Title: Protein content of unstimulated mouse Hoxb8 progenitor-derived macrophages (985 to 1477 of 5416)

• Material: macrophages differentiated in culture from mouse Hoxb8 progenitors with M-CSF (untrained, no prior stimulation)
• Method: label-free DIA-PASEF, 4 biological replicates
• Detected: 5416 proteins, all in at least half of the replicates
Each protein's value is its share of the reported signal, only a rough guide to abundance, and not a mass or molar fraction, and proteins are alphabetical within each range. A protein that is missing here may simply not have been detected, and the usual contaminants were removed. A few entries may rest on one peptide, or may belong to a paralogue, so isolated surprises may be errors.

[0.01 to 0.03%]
• 1700037H04Rik
• Aacs
• Aamp
• Abce1
• Abcf1
• Abraxas2
• Acaa1a
• Acad9
• Acat2
• Acbd3
• Aco1
• Acot2
• Acot7
• Acox1
• Acp1
• Acsl1
• Actbl2
• Actr1a
• Acyp1
• Aga
• Agfg2
• Agps
• Aimp1
• Aimp2
• Akr1b7
• Aldh18a1
• Aldh1l1
• Alg5
• Amdhd2
• Anp32b
• Antxr2
• Ap2a1
• Ap2a2
• Ap3b1
• Ap3d1
• Ap3s1
• Apeh
• Apex1
• Api5
• Apobr
• Apool
• Arf6
• Arhgap1
• Arhgap18
• Arhgap45
• Arhgef1
• Arl3
• Arl8b
• Armc1
• Arpc5l
• Arrb2
• Arsb
• Atg7
• Atp2a3
• Atp2b3
• Atxn2l
• Bach1
• Banf1
• Bcap29
• Bcas2
• Bin1
• Blvrb
• Bola2
• Bphl
• Brk1
• Bsg
• Btf3
• Bub3
• Bzw1
• Cacybp
• Camk1
• Cand1
• Capn1
• Capns1
• Cast
• Cbr2
• Cbx1
• Ccdc47
• Ccdc93
• Ccl7
• Cd99
• Cdc73
• Cdv3
• Celf2
• Cenpv
• Cept1
• Cers2
• Chchd4
• Chmp3
• Chmp5
• Chtop
• Ckap5
• Clcn7
• Clec10a
• Clint1
• Clns1a
• Cltb
• Cnpy3
• Coa3
• Commd3
• Comt
• Copg1
• Cops2
• Cops4
• Cpt1a
• Cr1l
• Csde1
• Cse1l
• Csf1r
• Csk
• Ctcf
• Ctnnd1
• Ctps2
• Cyb5b
• Cyfip1
• D8Ertd738e
• Dars1
• Dazap1
• Dbt
• Dctn1
• Dctn4
• Ddb1
• Ddx23
• Ddx39a
• Def6
• Dennd10
• Dennd4c
• Dglucy
• Dhrs7
• Dnaja2
• Dnajb12
• Dnajc11
• Dnajc13
• Dnajc3
• Dnm1l
• Dnm2
• Dpm1
• Dync1li1
• Ech1
• Eef1b
• Eftud2
• Eif2s1
• Eif3b
• Eif3g
• Eif3h
• Eif3l
• Eif4g1
• Eif5
• Eif5b
• Emc2
• Eml2
• Entpd1
• Epb41
• Eps8
• Etfdh
• FAM120A
• Fam3c
• Farsa
• Fdps
• Fen1
• Fip1l1
• Fis1
• Fkbp4
• Flnc
• Flot1
• Fmnl1
• Fubp1
• Fubp3
• Fxr1
• Fyb1
• G3bp2
• Gabarap
• Galk2
• Ganab
• Gar1
• Gars1
• Gart
• Get3
• Gfus
• Ggh
• Glb1
• Glyr1
• Gna13
• Gng12
• Gng5
• Golgb1
• Golph3
• Got1
• Gpatch8
• Gpd2
• Gpsm3
• Grcc10
• Gspt1
• H2-D1
• Hars1
• Hcfc1
• Hint2
• Hk2
• Hltf
• Hmgn2
• Hnrnph1
• Hnrnpll
• Hpse
• Hsbp1
• Hsph1
• Htatip2
• Hvcn1
• Iah1
• Ide
• Idh3b
• Idh3g
• Ier5
• Ifi204
• Ik
• Il1rn
• Ilf2
• Ilf3
• Ilk
• Impa1
• Impdh2
• Inpp5d
• Iscu
• Itm2b
• Itsn1
• Itsn2
• Jpt2
• Kif14
• Kif5b
• Klc1
• Kpna3
• Lactb
• Lactb2
• Lap3
• Lbr
• Lman1
• Lman2
• Lmnb2
• Lonrf1
• Lpp
• Lrrc25
• Lta4h
• Lyn
• Macf1
• Man2b2
• Map2k1
• Map2k4
• Map3k6
• Mapre2
• Marcksl1
• Mat2a
• Mat2b
• Mccc1
• Mcts1
• Mecr
• Mesd
• Mfge8
• Mgl2
• Mindy1
• Mmp12
• Mtarc2
• Mthfd1
• Mthfd1l
• Mtss1
• Mtx2
• Myo9b
• Naa15
• Nagk
• Nans
• Ncf1
• Ndrg1
• Ndufa2
• Ndufa5
• Ndufa6
• Ndufa7
• Ndufab1
• Ndufb5
• Ndufb9
• Ndufs2
• Nhlrc3
• Nhp2
• Nipsnap3b
• Nisch
• Nop56
• Npepps
• Nploc4
• Nqo2
• Nras
• Nsdhl
• Nsfl1c
• Nt5c2
• Nub1
• Nucb2
• Nudt2
• Nup54
• Nutf2
• Oxr1
• P2rx4
• Pacs1
• Pacsin2
• Paics
• Pcbd2
• Pcca
• Pck2
• Pcmt1
• Pcyox1
• Pcyt1a
• Pdap1
• Pdcd6
• Pfdn6
• Pfkl
• Pgam5
• Pgm1
• Pgrmc1
• Pgrmc2
• Pitpnb
• Pitrm1
• Pkn1
• Plbd2
• Plcg2
• Plcl2
• Pld3
• Plin2
• Plp2
• Plxnb2
• Pmpca
• Pnn
• Pnpt1
• Pom121
• Pon3
• Ppie
• Ppp1r18
• Ppp1r7
• Ppp3ca
• Ppp3r1
• Prcp
• Preb
• Prkaa1
• Prkaca
• Prkar1a
• Prkar2a
• Prpf4
• Prpf40a
• Prpf8
• Psat1
• Psmb4
• Psmb6
• Psmb7
• Psmd1
• Psmd12
• Psmd13
• Psmd2
• Psmd3
• Psmd8
• Pstpip1
• Ptpa
• Puf60
• Pura
• Pygb
• Pym1
• Qki
• Rab11b
• Rab31
• Rab32
• Rab35
• Rab3gap1
• Rab5b
• Rab6a
• Ralb
• Ranbp2
• Rangap1
• Rap1a
• Rbbp4
• Rbm17
• Rbm3
• Rbm39
• Rbpj
• Rdh11
• Rnf168
• Rnf213
• Rp2
• Rpl9
• Rps6ka3
• RTRAF
• Rufy1
• Rwdd3
• Sacm1l
• Safb
• Safb2
• Sarnp
• Sash3
• Sbds
• Sec22b
• Sec24c
• Sec31a
• Sec62
• Septin11
• Septin8
• Sf1
• Sf3b1
• Sf3b3
• Sf3b5
• Sfxn1
• Sfxn3
• Sgta
• Sh3gl1
• Sh3kbp1
• Sh3pxd2b
• Slc25a11
• Slc25a12
• Slc35a4
• Slc9a9
• Smarcc2
• Smc1a
• Smc2
• Smc3
• Smn1
• Smpdl3a
• Snap23
• Snf8
• Snrnp200
• Snrnp27
• Snrnp40
• Snrnp70
• Snrpa
• Snrpb2
• Snrpd1
• Snrpe
• Snx12
• Snx4
• Sord
• Spcs1
• Spcs2
• Spcs3
• Sppl2a
• Spr
• Sptbn1
• Srm
• Srp14
• Srp72
• Srrt
• Srsf5
• Srsf6
• Ssr4
• Stam2
• Stat1
• Stk24
• Stk4
• Stxbp2
• Syap1
• Tars3
• Tbc1d13
• Tcirg1
• Tecpr1
• Timm50
• Tmed7
• Tmem120a
• Tmem63b
• Tmod3
• Tmprss13
• Tmx3
• Tnfaip8
• Tomm70
• Top2b
• Tpd52l2
• Tpr
• Trim14
• Trim25
• Tsfm
• Ttc1
• U2af1
• Uba2
• Ubap2l
• Ubr4
• Ubxn1
• Ubxn4
• Uchl5
• Upf1
• Uqcrfs1
• Uqcrq
• Usp4
• Usp47
• Usp5
• Vamp4
• Vps16
• Vps26a
• Vps28
• Vrk1
• Wasf2
• Washc2
• Wbp2
• Wdr18
• Wnk1
• Xpnpep1